# Succinate--CoA ligase (SUCLG2), Felis catus

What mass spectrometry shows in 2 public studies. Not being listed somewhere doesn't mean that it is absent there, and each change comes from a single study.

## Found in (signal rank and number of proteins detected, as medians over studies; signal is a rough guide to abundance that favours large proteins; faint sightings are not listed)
- renal cortex | rank 260 of 2600 (1 study)
- renal medulla | rank 400 of 2400 (1 study)
- oocytes | rank 830 of 3200 (1 study)